== Uncharacterized protein (F6R352), Bos taurus ==

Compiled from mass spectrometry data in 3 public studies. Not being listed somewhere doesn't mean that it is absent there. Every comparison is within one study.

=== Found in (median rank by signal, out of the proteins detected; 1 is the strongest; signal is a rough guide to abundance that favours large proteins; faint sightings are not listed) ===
- MDBK cells [rank 2000 of 3100 (1 study)]
- MDBK cells (Bos taurus with Caprine alphaherpesvirus 1) [rank 2000 of 3100 (1 study)]
- testis [rank 2500 of 4400 (1 study)]
- myoblasts [rank 3300 of 4800 (1 study)]

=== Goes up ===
- conventional differentiation medium vs undifferentiated myoblasts in myoblast medium, in primary bovine myoblast lines derived from skeletal muscle and expanded in culture: 1.4x (n=2)